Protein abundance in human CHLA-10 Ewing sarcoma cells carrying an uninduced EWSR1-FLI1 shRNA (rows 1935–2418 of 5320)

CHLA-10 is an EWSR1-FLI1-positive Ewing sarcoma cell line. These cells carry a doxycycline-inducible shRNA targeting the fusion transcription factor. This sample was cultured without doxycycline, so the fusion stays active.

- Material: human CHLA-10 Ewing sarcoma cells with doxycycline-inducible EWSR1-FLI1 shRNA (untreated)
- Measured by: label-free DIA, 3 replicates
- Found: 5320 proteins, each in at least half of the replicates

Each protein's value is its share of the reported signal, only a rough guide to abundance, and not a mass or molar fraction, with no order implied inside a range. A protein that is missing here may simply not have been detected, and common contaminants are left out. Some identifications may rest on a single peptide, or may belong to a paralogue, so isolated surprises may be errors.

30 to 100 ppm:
Aladin (AAAS); L-aminoadipate-semialdehyde dehydrogenase-phosphopantetheinyl transferase (AASDHPPT); Bile salt export pump (ABCB11); ATP-binding cassette sub-family B member 6 (ABCB6); ATP-binding cassette sub-family F member 3 (ABCF3); sn-1-specific diacylglycerol lipase ABHD11 (ABHD11); Long-chain-fatty-acid--CoA ligase 1 (ACSL1); Alpha-actinin-2 (ACTN2); Actin-related protein 10 (ACTR10); Disintegrin and metalloproteinase domain-containing protein 15 (ADAM15); Uncharacterized aarF domain-containing protein kinase 2 (ADCK2); Adipose-secreted signaling protein (ADISSP); Adenylosuccinate lyase (ADSL); Actin filament-associated protein 1 (AFAP1); Protein ELYS (AHCTF1); S-adenosylhomocysteine hydrolase-like protein 1 (AHCYL1); Adenylate kinase 4, mitochondrial (AK4); APC membrane recruitment protein 2 (AMER2); Anaphase-promoting complex subunit 7 (ANAPC7); Ankyrin repeat and LEM domain-containing protein 2 (ANKLE2); Annexin A4 (ANXA4); AP-3 complex subunit mu-1 (AP3M1); Amyloid-beta precursor protein (APP); DCC-interacting protein 13-alpha (APPL1); ADP-ribosylation factor 6 (ARF6); Rho guanine nucleotide exchange factor 12 (ARHGEF12); Rho guanine nucleotide exchange factor 40 (ARHGEF40); Rho guanine nucleotide exchange factor 6 (ARHGEF6); Rho guanine nucleotide exchange factor 7 (ARHGEF7); AT-rich interactive domain-containing protein 1B (ARID1B).
E3 ubiquitin-protein ligase ARIH1 (ARIH1); ADP-ribosylation factor-like protein 6-interacting protein 4 (ARL6IP4); Armadillo repeat-containing protein 6 (ARMC6); Actin-related protein 2/3 complex subunit 1B (ARPC1B); Actin-related protein 2/3 complex subunit 5-like protein (ARPC5L); Ubiquitin-like-conjugating enzyme ATG3 (ATG3); Autophagy protein 5 (ATG5); ATP synthase peripheral stalk subunit d, mitochondrial (ATP5PD); V-type proton ATPase 116 kDa subunit a 1 (ATP6V0A1); V-type proton ATPase subunit d 1 (ATP6V0D1); V-type proton ATPase subunit D (ATP6V1D); B-cell lymphoma/leukemia 11B (BCL11B); Bcl-2-like protein 13 (BCL2L13); Mitochondrial chaperone BCS1 (BCS1L); Ribosome biogenesis protein BMS1 homolog (BMS1); Bromodomain-containing protein 4 (BRD4); Ribosome biogenesis protein BRX1 homolog (BRIX1); TATA-binding protein-associated factor 172 (BTAF1); Protein BUD31 homolog (BUD31); Ester hydrolase C11orf54 (C11orf54); Calcium-binding protein 39 (CAB39); Caspase-3 (CASP3); Core-binding factor subunit beta (CBFB); Girdin (CCDC88A); Cyclin-Y (CCNY); Cyclin-dependent kinase 2 (CDK2); CDK5 regulatory subunit-associated protein 3 (CDK5RAP3); CCAAT/enhancer-binding protein zeta (CEBPZ); CUGBP Elav-like family member 1 (CELF1); Centrosomal protein of 192 kDa (CEP192).
Craniofacial development protein 1 (CFDP1); CASP8 and FADD-like apoptosis regulator (CFLAR); Small ribosomal subunit protein mS37 (CHCHD1); Anamorsin (CIAPIN1); Claudin-1 (CLDN1); Clathrin interactor 1 (CLINT1); CAP-Gly domain-containing linker protein 1 (CLIP1); Cap-specific mRNA (nucleoside-2'-O-)-methyltransferase 1 (CMTR1); CCR4-NOT transcription complex subunit 3 (CNOT3); Bifunctional coenzyme A synthase (COASY); COP9 signalosome complex subunit 6 (COPS6); Coronin-7 (CORO7); Copine-1 (CPNE1); Serine/threonine-protein phosphatase CPPED1 (CPPED1); Carnitine O-palmitoyltransferase 1, liver isoform (CPT1A); Very large A-kinase anchor protein (CRYBG3); Cleavage stimulation factor subunit 2 (CSTF2); C-terminal-binding protein 2 (CTBP2); Beta-catenin-like protein 1 (CTNNBL1); Cullin-4A (CUL4A); Spliceosome-associated protein CWC27 homolog (CWC27); CWF19-like protein 1 (CWF19L1); Lipoamide acyltransferase component of branched-chain alpha-keto acid dehydrogenase complex, mitochondrial (DBT); DDB1- and CUL4-associated factor 1 (DCAF1); dCTP pyrophosphatase 1 (DCTPP1); Protein DDI1 homolog 2 (DDI2); DDRGK domain-containing protein 1 (DDRGK1); ATP-dependent RNA helicase DDX24 (DDX24); Probable ATP-dependent RNA helicase DDX27 (DDX27); ATP-dependent RNA helicase DDX50 (DDX50).
ATP-dependent RNA helicase DDX54 (DDX54); DENN domain-containing protein 5A (DENND5A); Decreased expression in renal and prostate cancer protein (DERPC); Probable ATP-dependent RNA helicase DHX34 (DHX34); Pre-mRNA-splicing factor ATP-dependent RNA helicase PRP16 (DHX38); ATP-dependent RNA helicase DHX8 (DHX8); Death-inducer obliterator 1 (DIDO1); Rho GTPase-activating protein 7 (DLC1); Disks large homolog 1 (DLG1); Dynein axonemal assembly factor 5 (DNAAF5); DnaJ homolog subfamily A member 3, mitochondrial (DNAJA3); DnaJ homolog subfamily B member 11 (DNAJB11); DnaJ homolog subfamily C member 13 (DNAJC13); Dedicator of cytokinesis protein 7 (DOCK7); Zinc finger protein ubi-d4 (DPF2); Dr1-associated corepressor (DRAP1); tRNA-dihydrouridine(47) synthase [NAD(P)(+)]-like (DUS3L); Nondiscriminating glutamyl-tRNA synthetase EARS2, mitochondrial (EARS2); Enoyl-CoA delta isomerase 2 (ECI2); Enhancer of mRNA-decapping protein 3 (EDC3); EF-hand domain-containing protein D1 (EFHD1); Eukaryotic translation initiation factor 3 subunit K (EIF3K); Elongin-C (ELOC); Beta-enolase (ENO3); Ectonucleoside triphosphate diphosphohydrolase 3 (ENTPD3); Band 4.1-like protein 1 (EPB41L1); Epoxide hydrolase 1 (EPHX1); Epiplakin (EPPK1); Epidermal growth factor receptor substrate 15 (EPS15); ETS domain-containing transcription factor ERF (ERF).
Endoplasmic reticulum-Golgi intermediate compartment protein 3 (ERGIC3); ERI1 exoribonuclease 3 (ERI3); Exocyst complex component 7 (EXOC7); Exosome complex component RRP4 (EXOSC2); Exosome complex component MTR3 (EXOSC6); Coagulation factor X (F10); Acyl-CoA 6-desaturase (FADS2); Protein FAM50A (FAM50A); Protein FAM98A (FAM98A); Ferrochelatase, mitochondrial (FECH); Fermitin family homolog 2 (FERMT2); Four and a half LIM domains protein 1 (FHL1); Peptidyl-prolyl cis-trans isomerase FKBP2 (FKBP2); Forkhead box protein K2 (FOXK2); pre-rRNA 2'-O-ribose RNA methyltransferase FTSJ3 (FTSJ3); RNA-binding protein FXR2 (FXR2); GA-binding protein alpha chain (GABPA); Galactokinase (GALK1); Galactose mutarotase (GALM); Polypeptide N-acetylgalactosaminyltransferase 1 (GALNT1); Guanylate-binding protein 1 (GBP1); Glutamate--cysteine ligase regulatory subunit (GCLM); Guanine nucleotide-binding protein G(q) subunit alpha (GNAQ); Bifunctional UDP-N-acetylglucosamine 2-epimerase/N-acetylmannosamine kinase (GNE); Golgin subfamily A member 3 (GOLGA3); G patch domain-containing protein 8 (GPATCH8); G-patch domain and KOW motifs-containing protein (GPKOW); Glycogen synthase kinase-3 beta (GSK3B); Gelsolin (GSN); Eukaryotic peptide chain release factor GTP-binding subunit ERF3B (GSPT2).
Glutathione S-transferase Mu 4 (GSTM4); General transcription factor 3C polypeptide 1 (GTF3C1); Histone H1.4 (H1-4); Histidine--tRNA ligase, mitochondrial (HARS2); HEAT repeat-containing protein 5B (HEATR5B); E3 ubiquitin-protein ligase HECTD3 (HECTD3); Protein HGH1 homolog (HGH1); Adenosine 5'-monophosphoramidase HINT1 (HINT1); Hydroxymethylglutaryl-CoA synthase, cytoplasmic (HMGCS1); High mobility group nucleosome-binding domain-containing protein 5 (HMGN5); Heme oxygenase 2 (HMOX2); Histamine N-methyltransferase (HNMT); Very-long-chain 3-oxoacyl-CoA reductase (HSD17B12); Hydroxysteroid dehydrogenase-like protein 2 (HSDL2); Heat shock 70 kDa protein 14 (HSPA14); Basement membrane-specific heparan sulfate proteoglycan core protein (HSPG2); 17S U2 SnRNP complex component HTATSF1 (HTATSF1); Huntingtin (HTT); Isocitrate dehydrogenase [NAD] subunit alpha, mitochondrial (IDH3A); Inhibitor of nuclear factor kappa-B kinase subunit beta (IKBKB); Integrin-linked kinase-associated serine/threonine phosphatase 2C (ILKAP); Chromatin-remodeling ATPase INO80 (INO80); Importin-13 (IPO13); Interferon regulatory factor 2-binding protein 1 (IRF2BP1); Probable E3 ubiquitin-protein ligase IRF2BPL (IRF2BPL); Intersectin-1 (ITSN1); Jupiter microtubule associated homolog 2 (JPT2); Kinesin-like protein KIF11 (KIF11); Kinesin-like protein KIF20A (KIF20A); Chromosome-associated kinesin KIF4A (KIF4A).
Protein KRI1 homolog (KRI1); Laminin subunit alpha-1 (LAMA1); Lysosome-associated membrane glycoprotein 1 (LAMP1); Ragulator complex protein LAMTOR1 (LAMTOR1); LEM domain-containing protein 2 (LEMD2); Galectin-1 (LGALS1); Galectin-9 (LGALS9); Protein lin-7 homolog C (LIN7C); Lipoma-preferred partner (LPP); Leucine-rich repeat-containing protein 41 (LRRC41); U6 snRNA-associated Sm-like protein LSm4 (LSM4); U6 snRNA-associated Sm-like protein LSm7 (LSM7); Protein LTV1 homolog (LTV1); Putative RNA-binding protein Luc7-like 1 (LUC7L); Mitotic spindle assembly checkpoint protein MAD2A (MAD2L1); Protein MAK16 homolog (MAK16); Mannosyl-oligosaccharide 1,2-alpha-mannosidase IB (MAN1A2); Mitogen-activated protein kinase kinase kinase kinase 4 (MAP4K4); Methylcrotonoyl-CoA carboxylase subunit alpha, mitochondrial (MCCC1); NADP-dependent malic enzyme (ME1); Methionine aminopeptidase 1 (METAP1); N(6)-adenosine-methyltransferase catalytic subunit METTL3 (METTL3); Mitochondrial fission factor (MFF); Lactadherin (MFGE8); Melanoma inhibitory activity protein 2 (MIA2); MORC family CW-type zinc finger protein 3 (MORC3); 3-mercaptopyruvate sulfurtransferase (MPST); Large ribosomal subunit protein uL1m (MRPL1); Large ribosomal subunit protein uL10m (MRPL10); Large ribosomal subunit protein uL13m (MRPL13).
Large ribosomal subunit protein uL14m (MRPL14); Large ribosomal subunit protein uL15m (MRPL15); Large ribosomal subunit protein uL23m (MRPL23); Large ribosomal subunit protein uL24m (MRPL24); Large ribosomal subunit protein uL3m (MRPL3); Large ribosomal subunit protein mL38 (MRPL38); Large ribosomal subunit protein mL39 (MRPL39); Large ribosomal subunit protein mL44 (MRPL44); Large ribosomal subunit protein mL62 (MRPL58); Large ribosomal subunit protein bL9m (MRPL9); Large ribosomal subunit protein mL66 (MRPS18A); Small ribosomal subunit protein mS22 (MRPS22); Small ribosomal subunit protein mS23 (MRPS23); Small ribosomal subunit protein mS27 (MRPS27); Small ribosomal subunit protein mS31 (MRPS31); Small ribosomal subunit protein uS5m (MRPS5); Small ribosomal subunit protein uS7m (MRPS7); Protein misato homolog 1 (MSTO1); Metastasis-associated protein MTA1 (MTA1); Mitochondrial carrier homolog 1 (MTCH1); Bifunctional methylenetetrahydrofolate dehydrogenase/cyclohydrolase, mitochondrial (MTHFD2); Translation initiation factor IF-2, mitochondrial (MTIF2); Metaxin-2 (MTX2); Myeloid-derived growth factor (MYDGF); Myosin-11 (MYH11); Myosin light polypeptide 6 (MYL6); Unconventional myosin-Id (MYO1D); Mitotic-spindle organizing protein 1 (MZT1); N-alpha-acetyltransferase 10 (NAA10); NAD kinase 2, mitochondrial (NADK2).
Nibrin (NBN); Condensin-2 complex subunit G2 (NCAPG2); Condensin complex subunit 2 (NCAPH); Neuronal calcium sensor 1 (NCS1); Protein NDRG3 (NDRG3); NADH dehydrogenase [ubiquinone] 1 beta subcomplex subunit 5, mitochondrial (NDUFB5); NADH dehydrogenase [ubiquinone] 1 beta subcomplex subunit 8, mitochondrial (NDUFB8); Serine/threonine-protein kinase Nek9 (NEK9); Negative elongation factor C/D (NELFCD); Ribosome quality control complex subunit NEMF (NEMF); Neurofibromin (NF1); NIF3-like protein 1 (NIF3L1); MKI67 FHA domain-interacting nucleolar phosphoprotein (NIFK); Nipped-B-like protein (NIPBL); Protein NipSnap homolog 3A (NIPSNAP3A); NF-kappa-B-repressing factor (NKRF); Nucleoside diphosphate kinase B (NME2); Nucleolar complex protein 2 homolog (NOC2L); Nucleolar protein 6 (NOL6); Nucleolar protein 14 (NOP14); Nitric oxide synthase-interacting protein (NOSIP); Protein NPAT (NPAT); Cytosolic purine 5'-nucleotidase (NT5C2); N-terminal Xaa-Pro-Lys N-methyltransferase 1 (NTMT1); Bis(5'-nucleosyl)-tetraphosphatase [asymmetrical] (NUDT2); Diphosphoinositol polyphosphate phosphohydrolase 1 (NUDT3); Nucleoporin NUP35 (NUP35); Nuclear pore complex protein Nup85 (NUP85); Nuclear pore complex protein Nup88 (NUP88); Nuclear transport factor 2 (NUTF2).
Nucleoredoxin (NXN); 2'-5'-oligoadenylate synthase 2 (OAS2); Ornithine aminotransferase, mitochondrial (OAT); Obscurin-like protein 1 (OBSL1); OCIA domain-containing protein 1 (OCIAD1); Opioid growth factor receptor (OGFR); Origin recognition complex subunit 3 (ORC3); Oxysterol-binding protein-related protein 8 (OSBPL8); Oxysterol-binding protein-related protein 9 (OSBPL9); Succinyl-CoA:3-ketoacid coenzyme A transferase 1, mitochondrial (OXCT1); Prolyl 3-hydroxylase 1 (P3H1); Protein kinase C and casein kinase substrate in neurons protein 2 (PACSIN2); Serine/threonine-protein kinase PAK 4 (PAK4); 4'-phosphopantetheine phosphatase (PANK4); Protein PBDC1 (PBDC1); Protein polybromo-1 (PBRM1); Pre-B-cell leukemia transcription factor 1 (PBX1); PCI domain-containing protein 2 (PCID2); Pericentrin (PCNT); Choline-phosphate cytidylyltransferase A (PCYT1A); Programmed cell death protein 4 (PDCD4); PDZ and LIM domain protein 7 (PDLIM7); Sister chromatid cohesion protein PDS5 homolog B (PDS5B); Phosphatidylinositol-binding clathrin assembly protein (PICALM); Phosphatidylinositol 5-phosphate 4-kinase type-2 gamma (PIP4K2C); PITH domain-containing protein 1 (PITHD1); Piwi-like protein 1 (PIWIL1); RNA-binding protein PNO1 (PNO1); DNA polymerase alpha catalytic subunit (POLA1); DNA polymerase delta subunit 2 (POLD2).
Polymerase delta-interacting protein 2 (POLDIP2); DNA-directed RNA polymerase I subunit RPA1 (POLR1A); DNA-directed RNA polymerases I and III subunit RPAC1 (POLR1C); DNA-directed RNA polymerase I subunit RPA34 (POLR1G); DNA-directed RNA polymerase II subunit RPB3 (POLR2C); DNA-directed RNA polymerases I, II, and III subunit RPABC3 (POLR2H); POU domain, class 3, transcription factor 2 (POU3F2); Amidophosphoribosyltransferase (PPAT); Peptidyl-prolyl cis-trans isomerase H (PPIH); Protein phosphatase 1A (PPM1A); Protein phosphatase 1F (PPM1F); Serine/threonine-protein phosphatase 1 regulatory subunit 10 (PPP1R10); Calcineurin subunit B type 1 (PPP3R1); Serine/threonine-protein phosphatase 4 regulatory subunit 1 (PPP4R1); Serine/threonine-protein phosphatase 4 regulatory subunit 2 (PPP4R2); Serine/threonine-protein phosphatase 6 catalytic subunit (PPP6C); Serine/threonine-protein phosphatase 6 regulatory subunit 1 (PPP6R1); PRA1 family protein 2 (PRAF2); Guanine nucleotide-exchange factor SEC12 (PREB); DNA primase small subunit (PRIM1); DNA primase large subunit (PRIM2); cAMP-dependent protein kinase catalytic subunit alpha (PRKACA); 5'-AMP-activated protein kinase subunit gamma-1 (PRKAG1); cAMP-dependent protein kinase type II-alpha regulatory subunit (PRKAR2A); cAMP-dependent protein kinase type II-beta regulatory subunit (PRKAR2B); Interferon-inducible double-stranded RNA-dependent protein kinase activator A (PRKRA); Serine/threonine-protein kinase PRP4 homolog (PRP4K); Ribose-phosphate pyrophosphokinase 2 (PRPS2); Phosphoribosyl pyrophosphate synthase-associated protein 2 (PRPSAP2); Protein PRRC1 (PRRC1).
Peroxiredoxin-like 2A (PRXL2A); Prosaposin (PSAP); Prostaglandin E synthase 2 (PTGES2); Tyrosine-protein phosphatase non-receptor type 13 (PTPN13); Receptor-type tyrosine-protein phosphatase F (PTPRF); Pituitary tumor-transforming gene 1 protein-interacting protein (PTTG1IP); Pumilio homolog 1 (PUM1); Transcriptional regulator protein Pur-beta (PURB); Queuine tRNA-ribosyltransferase catalytic subunit 1 (QTRT1); Ras-related protein Rab-11A (RAB11A); Ras-related protein Rab-18 (RAB18); Ras-related protein Rab-1B (RAB1B); Rab3 GTPase-activating protein catalytic subunit (RAB3GAP1); Rab3 GTPase-activating protein non-catalytic subunit (RAB3GAP2); Ras-related protein Rab-6A (RAB6A); Rap1 GTPase-GDP dissociation stimulator 1 (RAP1GDS1); Ras-associated and pleckstrin homology domains-containing protein 1 (RAPH1); RAS guanyl-releasing protein 4 (RASGRP4); RNA-binding protein 15 (RBM15); Splicing factor 45 (RBM17); RNA-binding protein 34 (RBM34); RNA-binding protein 4 (RBM4); Replication factor C subunit 5 (RFC5); GTP-binding protein Rheb (RHEB); Ribosomal oxygenase 1 (RIOX1); E3 ubiquitin-protein ligase BRE1A (RNF20); E3 ubiquitin-protein ligase BRE1B (RNF40); mRNA cap guanine-N(7) methyltransferase (RNMT); Large ribosomal subunit protein uL24 (RPL26); Ribosomal protein uL30-like (RPL7L1).
Ribonuclease P protein subunit p30 (RPP30); Ribonuclease P protein subunit p38 (RPP38); Small ribosomal subunit protein eS26 (RPS26); Small ribosomal subunit protein eS28 (RPS28); Regulatory-associated protein of mTOR (RPTOR); U3 small nucleolar RNA-interacting protein 2 (RRP9); RNA polymerase-associated protein RTF1 homolog (RTF1); Replication termination factor 2 (RTF2); Reticulon-3 (RTN3); Runt-related transcription factor 3 (RUNX3); Stearoyl-CoA desaturase (SCD); Sterol carrier protein 2 (SCP2); Protein transport protein Sec24A (SEC24A); Protein transport protein Sec61 subunit alpha isoform 1 (SEC61A1); Septin-4 (SEPTIN4); Probable helicase senataxin (SETX); Sideroflexin-3 (SFXN3); Small glutamine-rich tetratricopeptide repeat-containing protein beta (SGTB); Paired amphipathic helix protein Sin3a (SIN3A); Signal-induced proliferation-associated protein 1 (SIPA1); Superkiller complex protein 3 (SKIC3); Superkiller complex protein 8 (SKIC8); Solute carrier family 15 member 1 (SLC15A1); Neutral amino acid transporter A (SLC1A4); Tricarboxylate transport protein, mitochondrial (SLC25A1); Solute carrier family 2, facilitated glucose transporter member 6 (SLC2A6); Mothers against decapentaplegic homolog 4 (SMAD4); Sphingomyelin phosphodiesterase (SMPD1); Small nuclear ribonucleoprotein-associated proteins B and B' (SNRPB); U2 small nuclear ribonucleoprotein B'' (SNRPB2).
U1 small nuclear ribonucleoprotein C (SNRPC); Small nuclear ribonucleoprotein F (SNRPF); Beta-2-syntrophin (SNTB2); Sorting nexin-27 (SNX27); Sorting nexin-6 (SNX6); Vinexin (SORBS3); Signal peptidase complex subunit 2 (SPCS2); Cytospin-A (SPECC1L); Msx2-interacting protein (SPEN); Signal recognition particle receptor subunit beta (SRPRB); Translocon-associated protein subunit gamma (SSR3); Hsc70-interacting protein (ST13); Striatin-4 (STRN4); Dolichyl-diphosphooligosaccharide--protein glycosyltransferase subunit STT3B (STT3B); Syntaxin-11 (STX11); Syntaxin-binding protein 3 (STXBP3); Suppressor of fused homolog (SUFU); Inactive C-alpha-formylglycine-generating enzyme 2 (SUMF2); ATP-dependent RNA helicase SUPV3L1, mitochondrial (SUPV3L1); Switch-associated protein 70 (SWAP70); Synapse-associated protein 1 (SYAP1); Threonine--tRNA ligase, mitochondrial (TARS2); TBC1 domain family member 13 (TBC1D13); TBC1 domain family member 4 (TBC1D4); Tubulin-specific chaperone A (TBCA); Tubulin-specific chaperone C (TBCC); F-box-like/WD repeat-containing protein TBL1XR1 (TBL1XR1); Transducin beta-like protein 2 (TBL2); T-box brain protein 1 (TBR1); Thromboxane-A synthase (TBXAS1).
Tuftelin-interacting protein 11 (TFIP11); TGF-beta receptor type-1 (TGFBR1); Thrombospondin-1 (THBS1); Threonine synthase-like 1 (THNSL1); THO complex subunit 6 (THOC6); Nucleolysin TIAR (TIAL1); Talin-2 (TLN2); Transmembrane 9 superfamily member 3 (TM9SF3); Transmembrane emp24 domain-containing protein 9 (TMED9); Voltage-gated monoatomic cation channel TMEM109 (TMEM109); Protein disulfide-isomerase TMX3 (TMX3); Tenascin (TNC); Tumor protein D54 (TPD52L2); Trafficking protein particle complex subunit 9 (TRAPPC9); E3 ubiquitin/ISG15 ligase TRIM25 (TRIM25); E3 ubiquitin-protein ligase TRIM33 (TRIM33); Cdc42-interacting protein 4 (TRIP10); tRNA (guanine(27)-N(2))-dimethyltransferase (TRMT1L); Transformation/transcription domain-associated protein (TRRAP); Tumor susceptibility gene 101 protein (TSG101); Translocator protein (TSPO); Protein tweety homolog 3 (TTYH3); Thioredoxin reductase 2, mitochondrial (TXNRD2); Uveal autoantigen with coiled-coil domains and ankyrin repeats (UACA); Ubiquitin-like modifier-activating enzyme 7 (UBA7); Ubiquitin-conjugating enzyme E2 H (UBE2H); (E3-independent) E2 ubiquitin-conjugating enzyme (UBE2O); Ubiquitin-conjugating enzyme E2 variant 1 (UBE2V1); Ubiquitin-conjugating enzyme E2 Z (UBE2Z); Ubiquitin-protein ligase E3C (UBE3C).
Ubiquitin-like domain-containing CTD phosphatase 1 (UBLCP1); Ubiquilin-2 (UBQLN2); Ubiquitin-fold modifier-conjugating enzyme 1 (UFC1); Uracil-DNA glycosylase (UNG); Cytochrome b-c1 complex subunit 7 (UQCRB); Ubiquitin carboxyl-terminal hydrolase 10 (USP10); Ubiquitin carboxyl-terminal hydrolase 47 (USP47); U3 small nucleolar RNA-associated protein 14 homolog A (UTP14A); Something about silencing protein 10 (UTP3); U3 small nucleolar RNA-associated protein 4 homolog (UTP4); Proto-oncogene vav (VAV1); Vacuolar protein sorting-associated protein 26B (VPS26B); Vam6/Vps39-like protein (VPS39); Vacuolar protein sorting-associated protein 4A (VPS4A); Vacuolar protein sorting-associated protein VTA1 homolog (VTA1); WASH complex subunit 3 (WASHC3); WASH complex subunit 4 (WASHC4); WD repeat and HMG-box DNA-binding protein 1 (WDHD1); WD repeat-containing protein 18 (WDR18); WD repeat-containing protein 36 (WDR36); WD repeat-containing protein 43 (WDR43); Pre-mRNA-splicing factor SYF1 (XAB2); Exportin-4 (XPO4); Synaptobrevin homolog YKT6 (YKT6); Threonylcarbamoyl-AMP synthase (YRDC); YTH domain-containing protein 1 (YTHDC1); YTH domain-containing family protein 3 (YTHDF3); Zinc finger CCCH domain-containing protein 11A (ZC3H11A); Zinc finger CCCH domain-containing protein 13 (ZC3H13); Zinc finger C3HC-type protein 1 (ZC3HC1).
Zinc finger MYM-type protein 3 (ZMYM3); Zinc finger protein 532 (ZNF532); Zinc finger protein 766 (ZNF766); Zinc finger Ran-binding domain-containing protein 2 (ZRANB2).